== Homo sapiens Cytochrome b-c1 complex subunit 9 (UQCR10) [Q9UDW1] (entries 1 to 231 of 695) ==

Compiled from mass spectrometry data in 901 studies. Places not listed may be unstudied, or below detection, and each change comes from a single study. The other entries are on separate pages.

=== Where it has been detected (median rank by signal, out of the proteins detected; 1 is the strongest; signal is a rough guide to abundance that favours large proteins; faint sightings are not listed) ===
- right atrial appendage [#210 of 3900 (1 study)]
- soleus muscle [#230 of 4700 (2 studies, 120 to 340)]
- right ventricle myocardium [#180 of 2600 (1 study)]
- type 1 skeletal muscle fibers [#160 of 1900 (1 study)]
- SW1463 cells [#350 of 8600 (1 study)]
- LGG275 astrocytoma cells [#280 of 5300 (1 study)]
- heart [#230 of 3100 (4 studies, 160 to 500)]
- left ventricle myocardium [#220 of 2700 (2 studies, 150 to 290)]
- myocardium [#240 of 2800 (1 study)]
- 143B cells [#310 of 4500 (1 study)]
- blastocyst [#350 of 5800 (1 study)]
- germinal vesicle oocytes [#360 of 6000 (1 study)]
- OV231 cells [#400 of 7200 (1 study)]
- jejunal enteroids [#410 of 6700 (1 study)]
- interventricular septum [#380 of 5400 (1 study)]
- jejunal mucosa [#430 of 6400 (1 study)]
- patient-derived tumoroids [#440 of 6600 (1 study)]
- jejunal enterocytes [#430 of 6200 (1 study)]
- glioblastoma primary cells [#310 of 3200 (1 study)]
- thyroid [#270 of 2200 (1 study)]
- type 2 skeletal muscle fibers [#260 of 1900 (1 study)]
- 2-cell embryo [#470 of 6100 (1 study)]
- occipital cortex [#380 of 3800 (1 study)]
- temporal cortex [#430 of 4800 (2 studies, 230 to 630)]
- heart left ventricle [#370 of 3100 (5 studies, 320 to 2300)]
- parietal cortex [#400 of 3700 (1 study)]
- bile duct [#460 of 4600 (1 study)]
- skeletal muscle [#310 of 2100 (17 studies, middle half 190 to 470)]
- Merkel cell carcinoma xenograft tumor (Homo sapiens with Mus musculus) [#710 of 11000 (1 study)]
- skeletal muscle fibers [#330 of 2200 (7 studies, 71 to 1600)]
- BE(2)-C cells [#620 of 7400 (1 study)]
- rectal cancer [#480 of 4000 (1 study)]
- iPSC-derived microglia [#550 of 5000 (2 studies, 440 to 650)]
- OV81.2 cells [#760 of 7200 (1 study)]
- primary hepatocytes [#630 of 4900 (3 studies, 530 to 840)]
- microglia [#760 of 7200 (1 study)]
- cardiac microtissue [#520 of 3300 (1 study)]
- HMy2.C1R cells [#800 of 7700 (1 study)]
- intestinal organoid monolayers (Homo sapiens with microbial community) [#720 of 6300 (1 study)]
- cardiac organoids [#660 of 5200 (2 studies, 360 to 960)]
- leukemic stem/progenitor cells [#810 of 7800 (1 study)]
- QH cells [#550 of 3500 (1 study)]
- Huh7 xenograft tumor (Homo sapiens with Mus musculus) [#630 of 4400 (1 study)]
- mobilized peripheral blood CD34+ cells [#880 of 8300 (1 study)]
- left ventricle [#680 of 5000 (5 studies, 290 to 1500)]
- NCI-H23 cells [#720 of 5400 (2 studies, 300 to 1100)]
- stratum corneum [#590 of 3500 (1 study)]
- neural progenitor cells [#800 of 6500 (2 studies, 480 to 1100)]
- NUGC-4 cells [#490 of 2300 (1 study)]
- Calu-3 cells (Homo sapiens with Severe acute respiratory syndrome coronavirus 2) [#880 of 7400 (3 studies, 700 to 1800)]
- MKN45 cells [#510 of 2400 (1 study)]
- substantia nigra [#720 of 4800 (3 studies, 430 to 1200)]
- AML cells [#810 of 6000 (3 studies, 700 to 2400)]
- LNCaP cells [#840 of 6300 (3 studies, 410 to 2400)]
- prostate tumor orthograft (Homo sapiens with Mus musculus) [#570 of 3000 (1 study)]
- prefrontal cortex [#410 of 1500 (1 study)]
- neurons [#830 of 5800 (1 study)]
- CuFi-5 cells [#660 of 3700 (1 study)]
- anterior lens capsule [#810 of 5500 (1 study)]
- kidney organoids [#680 of 3800 (2 studies, 440 to 930)]
- VCaP cells [#880 of 6300 (2 studies, 330 to 1400)]
- H1944 cells [#580 of 2700 (1 study)]
- H441 cells [#1000 of 7600 (3 studies, 940 to 1000)]
- liver metastasis [#980 of 7000 (1 study)]
- stem cell-derived islets [#810 of 4700 (1 study)]
- double-positive cells [#930 of 5800 (1 study)]
- frontal cortex [#750 of 3700 (5 studies, 570 to 3400)]
- Calu-3 cells [#1100 of 7400 (2 studies, 710 to 1400)]
- brainstem [#800 of 4000 (1 study)]
- limbal epithelial stem cells [#810 of 4100 (1 study)]
- colorectal cancer organoids [#1000 of 6400 (1 study)]
- intracellular in epithelial cells (Pseudomonas aeruginosa with Homo sapiens) [#880 of 4200 (1 study)]
- bone marrow [#850 of 3800 (2 studies, 590 to 1100)]
- bladder cancer cell lines [#960 of 4900 (1 study)]
- amniotic fluid cells [#730 of 2700 (1 study)]
- SiHa cells (Homo sapiens with Human papillomavirus type 16) [#880 of 3900 (1 study)]
- A431 cells [#1300 of 7900 (3 studies, 1300 to 1900)]
- hepatocyte spheroids [#850 of 3400 (2 studies, 630 to 1100)]
- pancreatic ductal adenocarcinoma xenograft (Homo sapiens with Mus musculus) [#780 of 2800 (1 study)]
- trophectoderm-like cells [#1400 of 8600 (1 study)]
- cerebral cortex [#1100 of 5500 (5 studies, 560 to 2900)]
- exocrine pancreas [#1100 of 5800 (2 studies, 1000 to 1200)]
- iPSC-derived neurons [#1200 of 6900 (5 studies, 940 to 2700)]
- MDA-MB-415 cells [#940 of 4000 (1 study)]
- gastric cancer cell lines [#1300 of 7500 (1 study)]
- prostate cancer organoids [#1300 of 7100 (1 study)]
- imBMEP-A cells [#910 of 3500 (1 study)]
- A2780 cells [#1300 of 7600 (2 studies, 1200 to 1400)]
- HaCaT cells [#1500 of 9000 (2 studies, 240 to 2700)]
- iPSC-derived cardiomyocytes [#900 of 3300 (5 studies, 670 to 2900)]
- iPSC-derived midbrain dopaminergic neurons [#1300 of 6800 (2 studies, 490 to 2100)]
- diffuse intrinsic pontine glioma cells [#810 of 2600 (1 study)]
- pancreatic tumor epithelium [#900 of 3200 (1 study)]
- OVCAR-3 cells [#1500 of 8700 (2 studies, 510 to 2500)]
- MCF10A cells [#1300 of 6300 (7 studies, 390 to 2000)]
- cultured cancer cells [#1500 of 8300 (1 study)]
- PSN1 cells [#1500 of 8900 (1 study)]
- A549-ACE2 cells (Homo sapiens with Severe acute respiratory syndrome-related coronavirus) [#1200 of 5700 (1 study)]
- skin organoid epidermis [#1400 of 7100 (1 study)]
- KM12 cells [#1200 of 5500 (2 studies, 340 to 2100)]
- T47D cells [#1000 of 3800 (5 studies, 360 to 2400)]
- glioma stem cells [#1400 of 7000 (3 studies, 1300 to 1600)]
- BT40 cells [#1100 of 4600 (1 study)]
- prostate cancer cells [#1500 of 8400 (2 studies, 1100 to 2000)]
- OE33 cells [#1100 of 4600 (2 studies, 810 to 1500)]
- HT-1080 cells [#1200 of 5000 (5 studies, 850 to 5600)]
- PEO1 cells [#1300 of 6300 (1 study)]
- paraganglioma [#1000 of 3500 (1 study)]
- Ramos cells [#1100 of 4200 (3 studies, 750 to 2500)]
- AC16 cells [#1400 of 6500 (2 studies, 1200 to 1600)]
- PC-3 cells [#1400 of 6400 (7 studies, 470 to 2500)]
- NUGC cells [#830 of 2200 (1 study)]
- SK-HEP-1 cells [#1100 of 3600 (1 study)]
- ileum [#1000 of 3500 (1 study)]
- nasal epithelium ALI culture (Homo sapiens with Severe acute respiratory syndrome coronavirus 2) [#1200 of 4300 (1 study)]
- kidney cortex [#1200 of 4600 (2 studies, 770 to 1600)]
- brain [#1200 of 4900 (4 studies, 300 to 2300)]
- LN-18 cells [#850 of 2300 (1 study)]
- MOLM-13 cells [#1600 of 7600 (2 studies, 1500 to 1700)]
- cerebellum [#1100 of 3700 (4 studies, 480 to 1100)]
- right atrium [#1300 of 5300 (1 study)]
- SK-N-BE(2)-C cells [#1200 of 4700 (1 study)]
- U2OS cells [#1200 of 4700 (14 studies, middle half 960 to 2300)]
- nasal epithelium ALI culture [#1200 of 4300 (1 study)]
- myotubes [#1300 of 4800 (1 study)]
- A375R cells [#1400 of 5600 (1 study)]
- HepG2 cells [#1500 of 7000 (16 studies, middle half 1100 to 2600)]
- EBC-1 cells [#1600 of 7100 (1 study)]
- SK-BR-3 cells [#1200 of 4500 (2 studies, 580 to 1900)]
- dermal lymphatic endothelial cells [#1300 of 4600 (1 study)]
- fibroblasts [#1300 of 4700 (4 studies, 1300 to 1400)]
- sperm [#1100 of 3300 (6 studies, 210 to 2200)]
- T-REx-293 cells [#1600 of 7100 (2 studies, 1500 to 1700)]
- SUM159PT cells [#1400 of 5400 (2 studies, 560 to 2200)]
- liver sinusoidal endothelial cells [#1600 of 6800 (1 study)]
- white matter [#1400 of 5200 (2 studies, 1300 to 1500)]
- iPSC-derived endothelial cells [#1600 of 6700 (1 study)]
- IMR-32 cells [#1100 of 3200 (1 study)]
- HFE145 cells [#960 of 2400 (1 study)]
- femoral artery [#1200 of 3600 (1 study)]
- A549-ACE2 cells [#1500 of 5400 (2 studies, 1100 to 1900)]
- NCI-H1975 cells [#1800 of 7900 (1 study)]
- left atrium [#1500 of 5300 (1 study)]
- sonicate fluid [#1100 of 2700 (1 study)]
- H460 cells [#1100 of 3000 (1 study)]
- Huh7 cells [#1700 of 7400 (8 studies, middle half 1100 to 2400)]
- urinary bladder [#1400 of 4600 (1 study)]
- breast [#1400 of 5000 (2 studies, 1200 to 1600)]
- HT-29 cells [#1800 of 7500 (5 studies, 670 to 2800)]
- endothelial colony forming cells [#1900 of 8300 (1 study)]
- intestine [#950 of 2200 (1 study)]
- HCC1937 cells [#1300 of 4100 (1 study)]
- colon [#1400 of 4300 (7 studies, 610 to 3100)]
- ovarian tumor [#1800 of 7300 (3 studies, 590 to 4800)]
- hepatocytes [#1200 of 3500 (7 studies, 570 to 1700)]
- HAP1 cells [#1700 of 7100 (10 studies, middle half 1300 to 2800)]
- sputum [#1100 of 2600 (1 study)]
- SH-SY5Y cells [#1800 of 7500 (8 studies, middle half 1300 to 3600)]
- skeletal muscle myotubes [#1200 of 3600 (1 study)]
- RD cells [#1800 of 7700 (2 studies, 1600 to 2000)]
- tumor pericytes [#1600 of 5600 (1 study)]
- 22Rv1 cells [#1600 of 5600 (6 studies, 220 to 2100)]
- HEL cells [#1600 of 5500 (1 study)]
- MV4-11 cells [#1700 of 6700 (5 studies, 300 to 2900)]
- sensorimotor cortex [#1200 of 3200 (1 study)]
- proximal tubular epithelial cells [#1700 of 6400 (1 study)]
- CD4+ T cells [#1900 of 7700 (2 studies, 470 to 3200)]
- MIA PaCa-2 cells [#1700 of 6100 (8 studies, middle half 1200 to 2300)]
- HSC-6 cells [#1200 of 3200 (1 study)]
- appendix [#960 of 2000 (1 study)]
- temporal lobe [#1300 of 3800 (1 study)]
- epidermal keratinocytes [#1200 of 3400 (2 studies)]
- bone marrow plasma cells [#1400 of 3900 (1 study)]
- A549-ACE2 cells (Homo sapiens with Severe acute respiratory syndrome coronavirus 2) [#1600 of 5400 (2 studies, 1200 to 2000)]
- iPSC-derived cardiac cells [#1800 of 6800 (1 study)]
- placenta barrier model [#1800 of 7000 (1 study)]
- RH36 cells [#1400 of 4300 (1 study)]
- hepatic stellate cells [#1700 of 6400 (1 study)]
- Capan-2 cells [#1500 of 4900 (1 study)]
- macrophages [#1300 of 3600 (2 studies, 1300 to 1400)]
- 293T cells (Homo sapiens with Severe acute respiratory syndrome coronavirus 2) [#1900 of 7600 (1 study)]
- H1299 cells [#1900 of 7300 (3 studies, 480 to 4100)]
- osteosarcoma cells [#1900 of 7100 (1 study)]
- pelvis [#1600 of 5400 (1 study)]
- giant cell tumor of bone cells [#1900 of 7000 (1 study)]
- lentoid bodies [#2100 of 8700 (1 study)]
- visceral adipose tissue [#1100 of 2500 (1 study)]
- skin tumor [#1800 of 6500 (1 study)]
- AMO-1 cells [#1600 of 5300 (1 study)]
- endometrium [#1400 of 4000 (1 study)]
- SCC-25 cells [#1300 of 3300 (1 study)]
- chronic lymphocytic leukemia cells [#1400 of 3600 (2 studies, 900 to 1800)]
- GAMG cells [#1900 of 7000 (2 studies, 1300 to 2400)]
- HEK293 cells [#1800 of 6000 (40 studies, middle half 1200 to 2400)]
- Hs 766T cells [#1200 of 2700 (1 study)]
- LUHMES cells [#1600 of 4700 (2 studies, 960 to 2200)]
- LP-1 cells [#2100 of 8100 (1 study)]
- dentate gyrus [#1600 of 4900 (1 study)]
- IMR-90 cells [#2000 of 7500 (1 study)]
- peripheral blood AML blasts [#1700 of 5500 (1 study)]
- NCI-H2030 cells [#1700 of 5600 (2 studies, 1300 to 2100)]
- colorectal adenoma [#1700 of 5200 (2 studies, 1600 to 1700)]
- dermal fibroblasts [#1800 of 5800 (5 studies, 1200 to 3600)]
- bone marrow reticulocytes [#960 of 1700 (1 study)]
- colorectal tumor [#1900 of 7000 (2 studies, 1900 to 2000)]
- iPSC-derived cardioids [#1600 of 4600 (1 study)]
- HPAF-II cells [#1400 of 3800 (2 studies, 1300 to 1600)]
- pancreatic islets [#1700 of 5200 (2 studies, 1300 to 2100)]
- head and neck squamous cell carcinoma tumor [#2200 of 9200 (1 study)]
- SaOS-2 cells [#1700 of 5400 (2 studies, 1300 to 2100)]
- lung [#1800 of 5800 (5 studies, 860 to 4200)]
- 293T cells [#1700 of 5400 (2 studies, 1700 to 1800)]
- HCT116 cells [#1800 of 5700 (30 studies, middle half 1400 to 2900)]
- liver [#1600 of 4700 (17 studies, middle half 640 to 1900)]
- HepaRG cells [#1100 of 2300 (2 studies, 880 to 1400)]
- HepAD38 cells [#1600 of 4400 (1 study)]
- OMM2.5 cells [#1400 of 3400 (1 study)]
- neutrophils [#1700 of 5000 (1 study)]
- articular chondrocytes [#2000 of 7200 (1 study)]
- U-87 MG cells [#2100 of 7400 (3 studies, 1200 to 3200)]
- pancreas [#1600 of 4500 (5 studies, 1400 to 3000)]
- osteoblasts [#2000 of 7100 (1 study)]
- MCF7 cells [#1600 of 4600 (24 studies, middle half 910 to 2100)]
- bone marrow mesenchymal stem cells [#2000 of 7100 (1 study)]
- A1847 cells [#1600 of 4400 (1 study)]
- HL-60 cells [#1500 of 3900 (2 studies, 1300 to 1700)]
- DLD-1 cells [#1800 of 5600 (6 studies, 1300 to 3600)]
- LNCaP AI cells [#2000 of 6700 (1 study)]
- kidney [#1400 of 3100 (6 studies, 360 to 1800)]
- K562 cells [#1900 of 6000 (18 studies, middle half 1100 to 2800)]
- BT12 cells [#1200 of 2400 (1 study)]